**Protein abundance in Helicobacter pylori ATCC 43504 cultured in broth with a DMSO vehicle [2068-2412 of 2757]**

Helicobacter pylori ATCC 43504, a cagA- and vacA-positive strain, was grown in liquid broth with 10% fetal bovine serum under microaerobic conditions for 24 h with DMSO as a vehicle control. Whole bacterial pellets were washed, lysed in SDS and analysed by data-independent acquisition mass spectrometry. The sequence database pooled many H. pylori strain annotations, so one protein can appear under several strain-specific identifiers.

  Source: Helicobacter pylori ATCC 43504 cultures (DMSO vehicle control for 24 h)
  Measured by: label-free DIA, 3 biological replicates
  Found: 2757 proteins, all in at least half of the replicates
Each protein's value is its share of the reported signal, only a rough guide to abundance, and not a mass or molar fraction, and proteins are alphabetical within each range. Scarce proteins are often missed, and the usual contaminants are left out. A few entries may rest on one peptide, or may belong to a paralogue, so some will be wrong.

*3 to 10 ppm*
Chaperone protein ClpB (AA973_01300); ABC transporter permease (AA973_01480); DNA 3'-5' helicase (AA973_04135); Uncharacterized protein (AA977_04485); Guanine permease (AA977_05425); Membrane protein (ACM37_03135); Chemotaxis protein (ACM37_07295); Flagellar motor switch protein FliN (B0X28_03585); Lipopolysaccharide biosynthesis protein (B0X29_03850); ATP-binding protein (B0X31_04010); Amidophosphoribosyltransferase (B0X31_05020); 4-hydroxybenzoate polyprenyltransferase (B0X40_00180); Uncharacterized protein (B0X45_06095); Peptidase M23 (B0X52_01990); AAA family ATPase (B0X66_01790); beta-lactamase (B0X66_06560); Adhesin-binding fucosylated histo-blood group antigen (babB); Type I restriction enzyme endonuclease subunit (BB413_01185).
Lipase (BB415_00470); Chlorohydrolase (BB415_02035); Helicase (BB424_08920); Sodium:calcium antiporter (BB425_05245); Chlorohydrolase (BB432_03510); Translation elongation factor G (BB432_05235); Uncharacterized protein (BB436_01430); NYN domain protein (BCM300_00920); Oligoendopeptidase F (BIZ48_07605); Cytosine-specific methyltransferase (bspRIM); Urease accessory protein UreH-like transmembrane domain-containing protein (BZK18_05195); Neuraminyllactose-binding hemagglutinin family protein (BZK22_03140); TonB-dependent receptor (C2R72_06330); NUDIX hydrolase (C2R72_07310); Outer membrane protein (C2R76_02105); ATP-binding protein (C2R76_03270); Alpha-carbonic anhydrase (cah); Cytochrome c oxidase accessory protein CcoG (ccoG).
Chemotaxis protein (cheV-2); Coenzyme A biosynthesis bifunctional protein CoaBC (coaBC); Response regulatory domain-containing protein (CV728_05220); DUF493 domain-containing protein (DD747_05365); Exonuclease (DD767_05185); DNA-directed DNA polymerase (DD775_07240); CusA/CzcA family heavy metal efflux RND transporter (DDP35_06480); DDP42_03885; Peptidase M16 (DDP57_03325); Peptide deformylase (def); DNA polymerase III subunit gamma/tau (dnaX); Methyltransferase (dpnA_2); Agmatine deiminase (EC518_03060); Cytochrome c oxidase, cbb3-type, CcoQ subunit (EC518_05905); Translocation protein TolB (EC518_14775); Carbon-nitrogen hydrolase family protein (EC527_02230); 3-methyladenine DNA glycosylase (EC527_03745); NADH-quinone oxidoreductase subunit L (EC527_05440).
Uncharacterized protein (EC545_02760); HD family hydrolase (EC545_06950); Catalase-related peroxidase (EC574_07935); Probable membrane transporter protein (EC578_01960); Uncharacterized protein (EC594_01140); Collagen-like protein (EC594_04250); DedA family protein (EC600_05915); Phosphomannomutase/phosphoglucomutase (ECC12_04605); Adenine methyltransferase (ECC19_03720); DUF3240 domain-containing protein (ECC23_02470); AAA family ATPase (EDC13_03380); Ferritin (EDC85_01735); L-serine dehydratase (EDC85_04895); GTPase Der (engA); Probable GTP-binding protein EngB (engB); Cysteine synthase family protein (EPC72_06635); Laminin subunit alpha-2 (EPC80_00480); Uncharacterized protein (EPC80_06615).
Exodeoxyribonuclease (exoA); Agmatine deiminase (F7190_01515); SH3 domain-containing protein (F7204_07830); Uncharacterized protein (F7212_07315); tRNA threonylcarbamoyladenosine biosynthesis protein TsaB (F7218_01470); Fructose-1,6-bisphosphatase class 1 (fbp); Flagellar hook-basal body complex protein FliE (fliE); Flagellar biosynthetic protein FliP (fliP); Dihydroneopterin aldolase (folB); Aspartyl/glutamyl-tRNA(Asn/Gln) amidotransferase subunit B (gatB); Membrane protein (GZ76_01375); Beta-lactamase (hcpD); Sodium:calcium antiporter (HG562_00610); ATP-dependent DNA helicase RecG (HMPREF1421_00743); Outer membrane protein HomD (homD2); Hop family outer membrane protein HopA (hopA); Outer membrane protein (hopC); beta-lactamase (hp0519).
Iron-sulfur cluster binding protein (HPAKL86_06315); Antitoxin SocA-like Panacea domain-containing protein (HPATCC43504_00012); Flagella basal body P-ring formation protein FlgA (HPATCC43504_00054); YgjP-like metallopeptidase domain-containing protein (HPATCC43504_00128); Alpha-1,2-fucosyltransferase (HPATCC43504_00290); Insertion element IS150 protein InsJ-like helix-turn-helix domain-containing protein (HPATCC43504_00445); Glycosyltransferase family 9 (HPATCC43504_00509); Bacterial SH3 domain protein (HPATCC43504_00545); DNA polymerase III subunit delta (HPATCC43504_00548); AI-2E family transporter (HPATCC43504_00763); Pyrroloquinoline quinone biosynthesis proteinPqqE (HPATCC43504_00764); Flagellar protein (HPATCC43504_00779); Uncharacterized protein (HPATCC43504_00880); Helicobacter outer membrane protein (HPATCC43504_00920); Outer membrane protein (HPATCC43504_00981); Uncharacterized protein (HPATCC43504_01060); R4 protein (HPATCC43504_01084); Sua5 YciO YrdC YwlC family protein (HPATCC43504_01109).
Glycosyltransferase 9 family protein (HPATCC43504_01285); Purine-nucleoside phosphorylase (HPATCC43504_01370); Competence protein (HPATCC43504_01535); Rod shape-determining protein MreC (HPATCC43504_01543); site-specific DNA-methyltransferase (adenine-specific) (HPB8_1103); Phosphomannomutase (HPG27_1220); 3-deoxy-D-manno-octulosonic acid transferase (HPG27_905); NifS-like protein (HPG27_992); Sulfatase family protein (HPHPH5B_0112); Putative lipopolysaccharide biosynthesis protein (HPHPP13_0616); Type I restriction enzyme endonuclease subunit (HPHPP15B_1458); Glycosyl transferase 11 family protein (HPHPP25D_0334); HAD hydrolase, IA, variant 1 family protein (HPHPP2_0686); Putative Outer membrane protein (HPIN_07855); Acyl coenzyme A thioesterase (HPNQ4200_0968); Quinolinate synthase (HPOKI112_00475); DNA polymerase III subunit delta (HPOKI112_06540); Enoyl-[acyl-carrier-protein] reductase (HPPC_00975).
Plasminogen binding protein (HPPC_02490); Anaphase-promoting protein (HPPC_07255); Pyruvate flavodoxin/ferredoxin oxidoreductase, thiamine diP-bdg family protein (HPSA20_0605); L,D-TPase catalytic domain-containing protein (HPSA50_1332); Flagellar M-ring protein FliF (HPSA50_1525); Phospholipase D family protein (HPSA50_1720); Type I restriction enzyme S protein (HPSA_02205); Molybdenum ABC transporter ModA (HPSA_02270); Osmoprotection ATP-binding protein (HPSA_03955); Glutamine--fructose-6-phosphate aminotransferase [isomerizing] (HPSA_07315); Uncharacterized protein HP_0122 (HP_0122); Heat-inducible transcription repressor HrcA (hrcA); Carbamoyltransferase (hypF); Threonine--tRNA ligase (I6944_01630); Chaperone IbpB (ibpB); Acetolactate synthase 3 regulatory subunit (ilvH); Probable iron chelatin transport system permease protein jhp_0822 (jhp_0822); Cytosine-specific methyltransferase (L7YDL7).
Competence protein (L932_01900); ABC superfamily ATP binding cassette transporter, ABC protein (lolE); Tetraacyldisaccharide 4'-kinase (lpxK); Endonuclease MutS2 (mutS); Type I restriction endonuclease (N199_08065); Restriction endonuclease type II Pab1 domain-containing protein (N202_03080); Cell division protein FtsK (N408_01885); Type I restriction endonuclease subunit S (N408_02300); Uncharacterized protein (N408_03705); Membrane protein (N409_06120); Neuraminyllactose-binding hemagglutinin family protein (N411_01720); Lipoprotein (N411_08675); Membrane protein (N871_05920); Probable nicotinate-nucleotide adenylyltransferase (nadD); Outer membrane protein (NCTC12823_00472); Secreted protein (NCTC13094_00406); Putative outer membrane protein (NCTC13094_00812); Transcription antitermination protein NusB (nusB).
Beta-lactamase (NY40_1302); Integral membrane protein (NY40_1322); Aminopyrimidine aminohydrolase (OUC_1562); Glutamate dehydrogenase (OUE_0876); Glyceraldehyde-3-phosphate dehydrogenase, type I (OUM_1468); Neuraminyllactose-binding hemagglutinin (OUO_0810); Outer membrane family protein (OUQ_1014); Beta-lactam-inducible penicillin-bindingprotein (pbp); Probable cytosol aminopeptidase (pepA); Phosphate acyltransferase (plsX); Polyribonucleotide nucleotidyltransferase (pnp); DNA polymerase I (polA); UDP-N-acetylglucosamine 4,6-dehydratase (pseB); UDP-4-amino-4,6-dideoxy-N-acetyl-beta-L-altrosamine transaminase (pseC); Pseudaminic acid CMP-transferase (pseF); Recombination factor protein RarA (rarA); Molybdopterin guanine dinucleotide-containing S/N-oxide reductase (RGC63_02325); Type I glyceraldehyde-3-phosphate dehydrogenase (RGC63_08555).
TonB-dependent receptor (RGC63_08810); Ribosome maturation factor RimM (rimM); Ribosomal protein uS12 methylthiotransferase RimO (rimO); Large ribosomal subunit protein uL15 (rplO); Large ribosomal subunit protein uL24 (rplX); Holliday junction resolvase RuvX (ruvX); TonB-dependent heme receptor A (tdhA); tRNA(Ile)-lysidine synthase (tilS); Methyl-accepting chemotaxis protein (tlpC); 16S/23S rRNA (Cytidine-2'-O)-methyltransferaseTlyA (tlyA); tRNA (guanine-N(7)-)-methyltransferase (trmB); tRNA (guanine-N(1)-)-methyltransferase (trmD); Tryptophan synthase beta chain (trpB); tRNA pseudouridine synthase A (truA); Thioredoxin reductase (trxB); tRNA 2-thiocytidine biosynthesis protein TtcA (ttcA); UvrABC system protein C (uvrC); Relaxase (virD2).

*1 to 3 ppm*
Glutamine--fructose-6-phosphate aminotransferase [isomerizing] (AA973_06680); N-terminal domain-containing protein (ATCC43526_ICEHptfs3_10); Conjugal transfer protein (B0X31_07675); Glycosyltransferase 9 family protein (B0X40_02180); Biotin synthase (B0X44_04395); Transporter (B0X50_03450); Flagellar protein (B0X58_03200); Ubiquinol-cytochrome C chaperone (B0X58_04555); Uncharacterized protein (B0X60_01315); S-ribosylhomocysteine lyase (B0X64_03410); RDD family protein (B0X66_01580); PAP2 family protein (B0X69_00295); Carboxylate transporter (BB395_07210); Uncharacterized protein (BB406_02760).
YigZ family protein (BB425_00610); DNA-binding protein (BB432_04520); Outer membrane protein (BB437_06665); Uncharacterized protein (BGL64_02125); Chemotaxis protein CheV (BIZ48_02555); Cag pathogenicity island protein E (BW246_08460); UDP-2,3-diacylglucosamine hydrolase (BZK18_04065); Outer membrane protein (BZK22_00700); Outer membrane protein (BZK22_00915); Molecular chaperone GroEL (BZK24_08890); Metalloprotease (C2R76_04970); Copper-transporting ATPase (C2R92_00100); Cag pathogenicity island protein 23 (cag23); Cag pathogenicity island protein 5 (cag5).
Cation efflux system protein CusB (cusB); site-specific DNA-methyltransferase (adenine-specific) (D8X81_07805); site-specific DNA-methyltransferase (adenine-specific) (DD756_04890); 3-oxoacyl-[acyl-carrier-protein] reductase (DD775_02030); Restriction endonuclease subunit M (DDP37_07265); DNA-directed DNA polymerase (dnaE); Site-specific DNA-methyltransferase (adenine-specific) (EC515_02395); DUF448 domain-containing protein (EC517_02230); 5-formyltetrahydrofolate cyclo-ligase (EC517_03190); AcrB/AcrD/AcrF family protein (EC518_13465); YchF/TatD family DNA exonuclease (EC565_00495); NAD(P)-dependent alcohol dehydrogenase (EC574_06560); Cytochrome c (EC590_00410); Peroxiredoxin (EC590_04640).
Cag pathogenicity island protein (EC590_07765); Outer membrane protein (ECB91_00470); YchF/TatD family DNA exonuclease (ECC19_01655); Polysaccharide deacetylase (ECC23_08315); Peroxiredoxin (EDB75_07875); Carbonic anhydrase (EGV97_09800); SabA N-terminal extracellular adhesion domain-containing protein (EGV97_10395); 3-methyladenine DNA glycosylase (EPC71_07155); Carbon-nitrogen hydrolase (EPC71_07740); Cytosine-specific methyltransferase (F7218_00200); Flagellar M-ring protein (fliF); Methionyl-tRNA formyltransferase (fmt); ABC transporter glutamine-binding protein GlnH (glnH); Glycine--tRNA ligase alpha subunit (glyQ).
Chaperonin GroEL (groL); GMP synthase [glutamine-hydrolyzing] (guaA); Beta-lactamase (hcpC_3); Cytosine-specific methyltransferase (hhaIM); ATP-binding protein (HMPREF0462_1333); Putative outer membrane protein (HMPREF1399_00207); LPS glycosyltransferase (HMPREF1418_01147); Adenine methyltransferase M.HpyAXII (HMPREF1421_00294); Outer membrane protein (hopM); Periplasmic protein (HPAKL86_01995); CAAX protease (HPATCC43504_00125); AMIN domain-containing protein (HPATCC43504_00351); Uncharacterized protein (HPATCC43504_00460); DUF493 domain-containing protein (HPATCC43504_00689).
Sialidase domain-containing protein (HPATCC43504_00776); HAD family hydrolase (HPATCC43504_00789); N-glycosylase/DNA lyase (HPATCC43504_00797); Uncharacterized protein (HPATCC43504_00868); Peptidase family M23 (HPATCC43504_00949); Vacuolating cytotoxin (HPATCC43504_01113); Zinc ribbon domain protein (HPATCC43504_01152); Uncharacterized protein (HPATCC43504_01238); DUF3108 domain-containing protein (HPATCC43504_01505); site-specific DNA-methyltransferase (adenine-specific) (HPATCC43504_01528); UPF0102 protein HPG27_782 (HPG27_782); Uncharacterized protein (HPHPA9_0842); Uncharacterized protein (HPHPA9_1626); Transposase, IS605 OrfB family (HPHPH23_1475).
Exonuclease, DNA polymerase III, epsilon subunit family domain protein (HPHPP11B_1628); Uncharacterized protein (HPHPP13_1270); Putative cation efflux system protein (HPHPP15_1328); Type IV secretion/conjugal transfer ATPase, VirB4 family protein (HPHPP1_0781); Cytosine-specific methyltransferase (HPHPP25D_1476); Outer membrane beta-barrel protein HofB (HPK21_00386); tRNA mo(5)U34 methyltransferase (HPPC18_05120); Lipoprotein (HPPC_07990); D-lactate dehydrogenase (cytochrome) (HPSA20_1316); Lipid A 1-phosphatase (HPSA_00100); Band 7 domain-containing protein (HPSH169_01415); Archaeal Holliday junction resolvase/Mrr protein-like protein (HPSH169_02025); Outer membrane protein BabA (HPSH169_04560); Uncharacterized protein (HPSJM_02345).
Uncharacterized protein (HPSJM_07120); L-asparaginase II (HPSNT_03740); Alkyl hydroperoxide reductase subunit C (HPSNT_07840); ABC transporter substrate-binding protein (JQ491_00745); Malate:quinone oxidoreductase (L933_06270); urease (L935_04215); Leucine--tRNA ligase (leuS); UDP-3-O-acyl-N-acetylglucosamine deacetylase (lpxC); Lipid A 1-phosphatase LpxE (lpxE); Lipid A 1-phosphatase (lpxE); Tetraacyldisaccharide 4'-kinase (lpxK); Modification methylase MboII (mboIIM_1); tRNA modification GTPase MnmE (mnmE); Phospho-N-acetylmuramoyl-pentapeptide-transferase (mraY).
Type IV restriction-modification enzyme (mrr); UDP-N-acetylglucosamine 1-carboxyvinyltransferase (murA); beta-lactamase (N202_07755); site-specific DNA-methyltransferase (adenine-specific) (N203_08455); Helicase C-terminal domain-containing protein (N402_05690); L-serine dehydratase (N407_04815); Ketosynthase family 3 (KS3) domain-containing protein (N411_00400); Protein of uncharacterized function (DUF874) (NCTC13338_00331); Outer membrane protein HofH (NY40_0147); Flagellar biosynthesis protein (NY40_0599); Rod binding protein (NY40_0870); Integral membrane protein (NY40_1060); Glycosyltransferase 25 family protein (OUE_1022); Outer membrane protein family protein (OUE_1121).
R4 protein (OUK_1169); Hemolysin TlyA family protein (OUM_0451); Aminotransferase class-V family protein (OUM_0640); alanine dehydrogenase (OUO_1498); Phenylalanine--tRNA ligase beta subunit (pheT); DNA polymerase III PolC-type (polC); Dihydroorotase (pyrC); Type IA DNA topoisomerase (RGC48_05710); Ribonuclease H (rnhA); Ribonuclease HII (rnhB); Large ribosomal subunit protein bL33 (rpmG); DNA-directed RNA polymerase (rpoC); RNA polymerase sigma factor SigA (rpoD); Crossover junction endodeoxyribonuclease RuvC (ruvC).
Sec-independent protein translocase protein TatA (tatA); Iron-regulated outer membrane protein FrpB_3 (U064_1537); Uracil-DNA glycosylase (ung); Lipopolysaccharide heptosyltransferase 1 (waaC); Endoribonuclease YbeY (ybeY); Type-2 restriction enzyme BsuMI component YdjA (ydjA); GTP-binding protein YjiA (yjiA).